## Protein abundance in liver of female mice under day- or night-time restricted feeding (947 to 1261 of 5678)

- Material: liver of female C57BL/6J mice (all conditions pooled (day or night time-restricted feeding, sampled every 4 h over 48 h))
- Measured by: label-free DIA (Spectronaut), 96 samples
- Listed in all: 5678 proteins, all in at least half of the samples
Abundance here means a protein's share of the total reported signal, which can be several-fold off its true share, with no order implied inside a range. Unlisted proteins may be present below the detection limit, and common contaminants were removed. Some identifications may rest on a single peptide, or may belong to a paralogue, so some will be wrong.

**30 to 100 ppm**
symbol	accession	protein_name
Aacs	Q9D2R0	Acetoacetyl-CoA synthetase
Abca6	Q8K441	ATP-binding cassette sub-family A member 6
Abcc6	Q9R1S7	ATP-binding cassette sub-family C member 6
Abhd11	Q8K4F5	sn-1-specific diacylglycerol lipase ABHD11
Acnat1	A2AKK5	Acyl-coenzyme A amino acid N-acyltransferase 1
Acot1	O55137	Acyl-coenzyme A thioesterase 1
Acot12	Q9DBK0	Acetyl-coenzyme A thioesterase
Actn1	Q7TPR4	Alpha-actinin-1
Aebp1	Q640N1	Adipocyte enhancer-binding protein 1
Afg3l2	Q8JZQ2	Mitochondrial inner membrane m-AAA protease component AFG3L2
Agpat2	Q8K3K7	1-acyl-sn-glycerol-3-phosphate acyltransferase beta
Ahsa1	Q8BK64	Activator of 90 kDa heat shock protein ATPase homolog 1
Aimp1	P31230	Aminoacyl tRNA synthase complex-interacting multifunctional protein 1
Akr1b1	P45376	Aldo-keto reductase family 1 member B1
Aldh16a1	Q571I9	Aldehyde dehydrogenase family 16 member A1
Anpep	P97449	Aminopeptidase N
Anxa4	P97429	Annexin A4
Anxa7	Q07076	Annexin A7
Ap1g1	P22892	AP-1 complex subunit gamma-1
Ap2a1	P17426	AP-2 complex subunit alpha-1
Ap2b1	Q9DBG3	AP-2 complex subunit beta
Apeh	Q8R146	Acylamino-acid-releasing enzyme
Apoa4	P06728	Apolipoprotein A-IV
Apool	Q78IK4	MICOS complex subunit Mic27
Aqp1	Q02013	Aquaporin-1
Atp11c	E9QKK8	Phospholipid-transporting ATPase
Atp6v1b2	P62814	V-type proton ATPase subunit B, brain isoform
Blmh	Q8R016	Bleomycin hydrolase
C4b	P01029	Complement C4-B
Cald1	Q8VCQ8	Caldesmon 1
Cars1	Q9ER72	Cysteine--tRNA ligase, cytoplasmic
Casp8	O89110	Caspase-8
Cdo1	P60334	Cysteine dioxygenase type 1
Cenpv	Q9CXS4	Centromere protein V
Cept1	Q8BGS7	Choline/ethanolaminephosphotransferase 1
Cfh	P06909	Complement factor H
Cfl2	P45591	Cofilin-2
Chchd2	Q9D1L0	Coiled-coil-helix-coiled-coil-helix domain-containing protein 2
Clpx	Q9JHS4	ATP-dependent clpX-like chaperone, mitochondrial
Clybl	Q8R4N0	Citramalyl-CoA lyase, mitochondrial
Cnpy2	Q9QXT0	Protein canopy homolog 2
Col6a2	Q02788	Collagen alpha-2(VI) chain
Copg1	Q9QZE5	Coatomer subunit gamma-1
Coq6	Q8R1S0	Ubiquinone biosynthesis monooxygenase COQ6, mitochondrial
Coro1b	Q9WUM3	Coronin-1B
Cox6a1	P43024	Cytochrome c oxidase subunit 6A1, mitochondrial
Cpne3	Q8BT60	Copine-3
Cse1l	Q9ERK4	Exportin-2
Ctsh	P49935	Pro-cathepsin H
Ctsz	Q9WUU7	Cathepsin Z
Cttn	Q60598	Src substrate cortactin
Cyp2b10	P12791	Cytochrome P450 2B10
Cyp2b23	E9Q593	Cytochrome P450
Cyp2c55	Q9D816	Cytochrome P450 2C55
Cyp2j6	O54750	Cytochrome P450 2J6
Cyp51a1	Q8K0C4	Lanosterol 14-alpha demethylase
Cyp8b1	O88962	7-alpha-hydroxycholest-4-en-3-one 12-alpha-hydroxylase
Dad1	P61804	Dolichyl-diphosphooligosaccharide--protein glycosyltransferase subunit DAD1
Dctn2	Q99KJ8	Dynactin subunit 2
Ddc	O88533	Aromatic-L-amino-acid decarboxylase
Dhcr7	O88455	7-dehydrocholesterol reductase
Dhtkd1	A2ATU0	2-oxoadipate dehydrogenase complex component E1
Dnaja1	P63037	DnaJ homolog subfamily A member 1
Dnm1l	Q8K1M6	Dynamin-1-like protein
Dnm2	P39054	Dynamin-2
Dpp3	Q99KK7	Dipeptidyl peptidase 3
Dpysl2	O08553	Dihydropyrimidinase-related protein 2
Dsp	E9Q557	Desmoplakin
Dynll1/Dynll2	P63168	Dynein light chain 1, cytoplasmic
Eif2s2	Q99L45	Eukaryotic translation initiation factor 2 subunit 2
Eif3b	Q8JZQ9	Eukaryotic translation initiation factor 3 subunit B
Eif3e	P60229	Eukaryotic translation initiation factor 3 subunit E
Eif3l	Q8QZY1	Eukaryotic translation initiation factor 3 subunit L
Eif4g2	A0JNY7	Eukaryotic translation initiation factor 4 gamma 2
Eif5b	Q05D44	Eukaryotic translation initiation factor 5B
Elavl1	P70372	ELAV-like protein 1
Emc1	Q8C7X2	ER membrane protein complex subunit 1
Eppk1	Q8R0W0	Epiplakin
Erp29	P57759	Endoplasmic reticulum resident protein 29
F2	P19221	Prothrombin
Fads1	Q920L1	Acyl-CoA (8-3)-desaturase
Fads2	Q9Z0R9	Acyl-CoA 6-desaturase
Fahd2a	Q3TC72	Oxaloacetate tautomerase Fahd2a, mitochondrial
FAM120A	Q6A0A9	Constitutive coactivator of PPAR-gamma-like protein 1
Fam136a	Q9CR98	Protein FAM136A
Farsa	Q8C0C7	Phenylalanine--tRNA ligase alpha subunit
Fbl	P35550	rRNA 2'-O-methyltransferase fibrillarin
Fdxr	Q61578	NADPH:adrenodoxin oxidoreductase, mitochondrial
Fermt2	Q8CIB5	Fermitin family homolog 2
Fus	P56959	RNA-binding protein FUS
G3bp1	Q571F9	Ras GTPase-activating protein-binding protein 1
Galk1	Q9R0N0	Galactokinase
Gars1	Q9CZD3	Glycine--tRNA ligase
Gart	Q64737	Trifunctional purine biosynthetic protein adenosine-3
Gclm	O09172	Glutamate--cysteine ligase regulatory subunit
Gdi1	P50396	Rab GDP dissociation inhibitor alpha
Get3	O54984	ATPase GET3
Gfm1	Q8K0D5	Elongation factor G, mitochondrial
Glrx	Q9QUH0	Glutaredoxin-1
Glrx3	Q9CQM9	Glutaredoxin-3
Gmppb	Q8BTZ7	Mannose-1-phosphate guanylyltransferase catalytic subunit beta
Gnai2	P08752	Guanine nucleotide-binding protein G(i) subunit alpha-2
Gnb2	P62880	Guanine nucleotide-binding protein G(I)/G(S)/G(T) subunit beta-2
Gpd1l	Q3ULJ0	Glycerol-3-phosphate dehydrogenase 1-like protein
Grn	P28798	Progranulin
Gspt1	Q8R050	Eukaryotic peptide chain release factor GTP-binding subunit ERF3A
H1-0	P10922	Histone H1.0
H1-5	P43276	Histone H1.5
H13	A3KGR9	Histocompatibility 13
H2az1/H2az2	P0C0S6	Histone H2A.Z
Hao1	Q9WU19	2-Hydroxyacid oxidase 1
Hdhd3	Q9CYW4	Haloacid dehalogenase-like hydrolase domain-containing protein 3
Hnrnpc	Q9Z204	Heterogeneous nuclear ribonucleoproteins C1/C2
Hnrnpr	Q3U8W9	Heterogeneous nuclear ribonucleoprotein Q
Hnrnpul2	Q00PI9	Heterogeneous nuclear ribonucleoprotein U-like protein 2
Hp	Q61646	Haptoglobin
Hpgd	Q8VCC1	15-hydroxyprostaglandin dehydrogenase [NAD(+)]
Hprt1	P00493	Hypoxanthine-guanine phosphoribosyltransferase
Hrg	Q9ESB3	Histidine-rich glycoprotein
Hsd3b3	P26150	3 beta-hydroxysteroid dehydrogenase/Delta 5-->4-isomerase type 3
Hsdl2	Q2TPA8	Hydroxysteroid dehydrogenase-like protein 2
Hspa1a	Q61696	Heat shock 70 kDa protein 1A
Huwe1	Q7TMY8	E3 ubiquitin-protein ligase HUWE1
Hykk	Q5U5V2	Hydroxylysine kinase
Ido2	Q8R0V5	Indoleamine 2,3-dioxygenase 2
Ifi47	Q61635	GTP-binding protein
Ilk	O55222	Scaffold protein ILK
Irgm1	Q60766	Immunity-related GTPase family M protein 1
Isoc1	Q91V64	Isochorismatase domain-containing protein 1
Itgb1	P09055	Integrin beta-1
Jup	Q02257	Junction plakoglobin
Kars1	Q99MN1	Lysine--tRNA ligase
Kif21a	Q9QXL2	Kinesin-like protein KIF21A
Kng1	O08677	Kininogen-1
Kpnb1	P70168	Importin subunit beta-1
Lactb	Q9EP89	Serine beta-lactamase-like protein LACTB, mitochondrial
Lars1	Q8BMJ2	Leucine--tRNA ligase, cytoplasmic
Lgals1	P16045	Galectin-1
Lima1	Q9ERG0	LIM domain and actin-binding protein 1
Lipa	Q9Z0M5	Lysosomal acid lipase/cholesteryl ester hydrolase
Lman1	Q9D0F3	Protein ERGIC-53
Lmf1	Q3U3R4	Lipase maturation factor 1
Lmnb1	P14733	Lamin-B1
Lpp	Q8BFW7	Lipoma-preferred partner homolog
Lum	P51885	Lumican
Lztfl1	Q9JHQ5	Leucine zipper transcription factor-like protein 1
Macroh2a2	Q8CCK0	Core histone macro-H2A.2
Man2a1	P27046	Alpha-mannosidase 2
Man2b1	O09159	Lysosomal alpha-mannosidase
Manf	Q9CXI5	Mesencephalic astrocyte-derived neurotrophic factor
Mars1	E9QB02	Methionine--tRNA ligase, cytoplasmic
Matr3	Q8K310	Matrin-3
Mavs	Q8VCF0	Mitochondrial antiviral-signaling protein
Mecr	Q9DCS3	Enoyl-[acyl-carrier-protein] reductase, mitochondrial
Mgll	O35678	Monoglyceride lipase
Mia2	Q91ZV0	Melanoma inhibitory activity protein 2
Mrc1	Q61830	Macrophage mannose receptor 1
Mrpl12	Q9DB15	Large ribosomal subunit protein bL12m
Mtap	Q9CQ65	S-methyl-5'-thioadenosine phosphorylase
Mup2	P11589	Major urinary protein 2
Mup3	P04939	Major urinary protein 3
Myo18a	Q9JMH9	Unconventional myosin-XVIIIa
Myo1b	P46735	Unconventional myosin-Ib
Myo1c	Q9WTI7	Unconventional myosin-Ic
Naca	P70670	Nascent polypeptide-associated complex subunit alpha, muscle-specific form
Naxd	Q9CZ42	ATP-dependent (S)-NAD(P)H-hydrate dehydratase
Ndufa2	Q9CQ75	NADH dehydrogenase [ubiquinone] 1 alpha subcomplex subunit 2
Ndufa6	Q9CQZ5	NADH dehydrogenase [ubiquinone] 1 alpha subcomplex subunit 6
Ndufb10	Q9DCS9	NADH dehydrogenase [ubiquinone] 1 beta subcomplex subunit 10
Ndufb11	O09111	NADH dehydrogenase [ubiquinone] 1 beta subcomplex subunit 11, mitochondrial
Ndufb3	Q9CQZ6	NADH dehydrogenase [ubiquinone] 1 beta subcomplex subunit 3
Ndufb5	Q9CQH3	NADH dehydrogenase [ubiquinone] 1 beta subcomplex subunit 5, mitochondrial
Ndufb6	Q3UIU2	NADH dehydrogenase [ubiquinone] 1 beta subcomplex subunit 6
Ndufb9	Q9CQJ8	NADH dehydrogenase [ubiquinone] 1 beta subcomplex subunit 9
Ndufs4	Q9CXZ1	NADH dehydrogenase [ubiquinone] iron-sulfur protein 4, mitochondrial
Ndufs6	P52503	NADH dehydrogenase [ubiquinone] iron-sulfur protein 6, mitochondrial
Ndufs7	Q9DC70	NADH dehydrogenase [ubiquinone] iron-sulfur protein 7, mitochondrial
Nipsnap3b	Q9CQE1	Protein NipSnap homolog 3B
Nomo1	Q6GQT9	BOS complex subunit NOMO1
Nono	Q99K48	Non-POU domain-containing octamer-binding protein
Nop56	Q9D6Z1	Nucleolar protein 56
Npc2	Q9Z0J0	NPC intracellular cholesterol transporter 2
Npepps	Q11011	Puromycin-sensitive aminopeptidase
Nrdc	Q8BHG1	Nardilysin
Nsfl1c	Q9CZ44	NSFL1 cofactor p47
Numa1	E9Q7G0	Nuclear mitotic apparatus protein 1
Opa1	P58281	Dynamin-like GTPase OPA1, mitochondrial
Pafah1b1	P63005	Platelet-activating factor acetylhydrolase IB subunit beta
Paics	Q9DCL9	Bifunctional phosphoribosylaminoimidazole carboxylase/phosphoribosylaminoimidazole succinocarboxamide synthetase
Pals2	B9EHZ5	MAGUK p55 subfamily member 2
Paqr9	Q6TCG2	Membrane progesterone receptor epsilon
Pcbd2	Q9CZL5	Pterin-4-alpha-carbinolamine dehydratase 2
Pctp	P53808	Phosphatidylcholine transfer protein
Pdhx	Q8BKZ9	Pyruvate dehydrogenase protein X component, mitochondrial
Pdlim1	O70400	PDZ and LIM domain protein 1
Pdlim5	Q8CI51	PDZ and LIM domain protein 5
Pdxk	Q8K183	Pyridoxal kinase
Pdzk1	A0A0R4J1V0	Na/Pi cotransporter C-terminal-associated protein 1
Pfkfb1	P70266	6-phosphofructo-2-kinase/fructose-2,6-bisphosphatase 1
Pgm5	Q8BZF8	Phosphoglucomutase-like protein 5
Pigr	O70570	Polymeric immunoglobulin receptor
Pitrm1	Q8K411	Presequence protease, mitochondrial
Pmm2	Q9Z2M7	Phosphomannomutase 2
Ppid	Q9CR16	Peptidyl-prolyl cis-trans isomerase D
Ppif	Q99KR7	Peptidyl-prolyl cis-trans isomerase F, mitochondrial
Ppm1b	P36993	Protein phosphatase 1B
Ppp1ca	P62137	Serine/threonine-protein phosphatase PP1-alpha catalytic subunit
Ppp2ca	P63330	Serine/threonine-protein phosphatase 2A catalytic subunit alpha isoform
Preb	Q9WUQ2	Guanine nucleotide-exchange factor SEC12
Prelp	Q9JK53	Prolargin
Prodh2	Q8VCZ9	Hydroxyproline dehydrogenase
Prpf8	Q99PV0	Pre-mRNA-processing-splicing factor 8
Prps1	Q9D7G0	Ribose-phosphate pyrophosphokinase 1
Prxl2a	Q9CYH2	Peroxiredoxin-like 2A
Psip1	Q99JF8	PC4 and SFRS1-interacting protein
Psma2	P49722	Proteasome subunit alpha type-2
Psma4	Q9R1P0	Proteasome subunit alpha type-4
Psmb3	Q9R1P1	Proteasome subunit beta type-3
Psmb6	Q60692	Proteasome subunit beta type-6
Psmd14	O35593	26S proteasome non-ATPase regulatory subunit 14
Psmd3	P14685	26S proteasome non-ATPase regulatory subunit 3
Psmd5	Q8BJY1	26S proteasome non-ATPase regulatory subunit 5
Psmd6	Q99JI4	26S proteasome non-ATPase regulatory subunit 6
Psmd8	Q9CX56	26S proteasome non-ATPase regulatory subunit 8
Psmd9	Q9CR00	26S proteasome non-ATPase regulatory subunit 9
Psme2	P97372	Proteasome activator complex subunit 2
Psmg2	Q9EST4	Proteasome assembly chaperone 2
Pxmp2	Q5D073	Peroxisomal membrane protein 2
Pycr3	Q9DCC4	Pyrroline-5-carboxylate reductase 3
Q78ZM0	Q78ZM0	
Rab11b	P46638	Ras-related protein Rab-11B
Rab18	P35293	Ras-related protein Rab-18
Rab5b	P61021	Ras-related protein Rab-5B
Rap1a	C5H0E9	small monomeric GTPase
Rap1b	Q99JI6	Ras-related protein Rap-1b
Rbmx	Q9WV02	RNA-binding motif protein, X chromosome
Rdh11	Q9QYF1	Retinol dehydrogenase 11
Retsat	Q64FW2	All-trans-retinol 13,14-reductase
Rhot1	Q8BG51	Mitochondrial Rho GTPase 1
Rmdn1	Q9DCV4	Regulator of microtubule dynamics protein 1
Rpl28	P41105	Large ribosomal subunit protein eL28
Rpl29	P47915	Large ribosomal subunit protein eL29
Rpl34	Q9D1R9	Large ribosomal subunit protein eL34
Rpl35	Q6ZWV7	Large ribosomal subunit protein uL29
Rps28	P62858	Small ribosomal subunit protein eS28
Rps29	P62274	Small ribosomal subunit protein uS14
Rps4x	P62702	Small ribosomal subunit protein eS4
Rtn4	Q99P72	Reticulon-4
Sacm1l	Q9EP69	Phosphatidylinositol-3-phosphatase SAC1
Samhd1	F6TVP2	Deoxynucleoside triphosphate triphosphohydrolase SAMHD1
Sar1b	Q9CQC9	Small COPII coat GTPase SAR1B
Sars1	Q8C483	Serine--tRNA ligase, cytoplasmic
Sbds	P70122	Ribosome maturation protein SBDS
Sdhd	Q9CXV1	Succinate dehydrogenase [ubiquinone] cytochrome b small subunit, mitochondrial
Sec23b	Q9D662	Protein transport protein Sec23B
Sec61a2	Q9JLR1	Protein transport protein Sec61 subunit alpha isoform 2
Sec61b	Q9CQS8	Protein transport protein Sec61 subunit beta
Sec63	Q8VHE0	Translocation protein SEC63 homolog
Sepsecs	Q6P6M7	O-phosphoseryl-tRNA(Sec) selenium transferase
Septin9	Q80UG5	Septin-9
Serbp1	Q9CY58	SERPINE1 mRNA-binding protein 1
Serpina1a/Serpina1c	P07758	Alpha-1-antitrypsin 1-1
Serpina1b	Q3KQQ4	Serpina1a protein
Serpina3n	G3X8T9	Serine (or cysteine) peptidase inhibitor, clade A, member 3N
Serpinc1	P32261	Antithrombin-III
Sf3b1	Q99NB9	Splicing factor 3B subunit 1
Sf3b2	Q3UJB0	Splicing factor 3B subunit 2
Sfxn2	Q925N2	Sideroflexin-2
Skp1	Q9WTX5	S-phase kinase-associated protein 1
Slc22a1	O08966	Solute carrier family 22 member 1
Slc22a27	Q76M72	Solute carrier family 22 member 27
Slc37a4	A0A1L1SUI3	Solute carrier family 37 (glucose-6-phosphate transporter), member 4
Slc4a1	P04919	Band 3 anion transport protein
Slco1b2	Q9JJL3	Solute carrier organic anion transporter family member 1B2
Smpd1	Q04519	Sphingomyelin phosphodiesterase
Snu13	Q9D0T1	NHP2-like protein 1
Snx2	Q9CWK8	Sorting nexin-2
Sorbs2	A0A0S3CWK3	NArgBP2
Sqstm1	Q64337	Sequestosome-1
Sri	Q6P069	Sorcin
Srm	Q64674	Spermidine synthase
Srsf1	Q6PDM2	Serine/arginine-rich splicing factor 1
Srsf2	Q62093	Serine/arginine-rich splicing factor 2
Srsf3	P84104	Serine/arginine-rich splicing factor 3
Srsf7	Q8BL97	Serine/arginine-rich splicing factor 7
Ssr4	Q62186	Translocon-associated protein subunit delta
Stat1	A0A087WSP5	Signal transducer and activator of transcription
Sult3a1	O35403	Amine sulfotransferase
Tagln2	Q9WVA4	Transgelin-2
Tdo2	P48776	Tryptophan 2,3-dioxygenase
Tfam	P40630	Transcription factor A, mitochondrial
Thnsl2	Q80W22	Threonine synthase-like 2
Timm44	O35857	Mitochondrial import inner membrane translocase subunit TIM44
Tmed10	Q9D1D4	Transmembrane emp24 domain-containing protein 10
Tmem214	Q8BM55	Transmembrane protein 214
Tmem33	Q9CR67	Transmembrane protein 33
Tpm3-rs7	D3Z2H9	Tropomyosin 3, related sequence 7
Tpmt	O55060	Thiopurine S-methyltransferase
Tpp1	O89023	Tripeptidyl-peptidase 1
Tuba4a	P68368	Tubulin alpha-4A chain
Tuba8	Q9JJZ2	Tubulin alpha-8 chain
Txnl1	Q8CDN6	Thioredoxin-like protein 1
Txnrd2	Q9JLT4	Thioredoxin reductase 2, mitochondrial
Ubqln1	Q8R317	Ubiquilin-1
Ubr4	A2AN08	E3 ubiquitin-protein ligase UBR4
Ufm1	P61961	Ubiquitin-fold modifier 1
Upb1	Q8VC97	Beta-ureidopropionase
Upf1	Q9EPU0	Regulator of nonsense transcripts 1
Urod	P70697	Uroporphyrinogen decarboxylase
Uso1	Q9Z1Z0	General vesicular transport factor p115
Usp9x	P70398	Ubiquitin carboxyl-terminal hydrolase 9X
Vat1	Q62465	Synaptic vesicle membrane protein VAT-1 homolog
Xrn2	Q9DBR1	5'-3' exoribonuclease 2
Yars1	A2A7S7	Tyrosine--tRNA ligase
Ybx1	P62960	Y-box-binding protein 1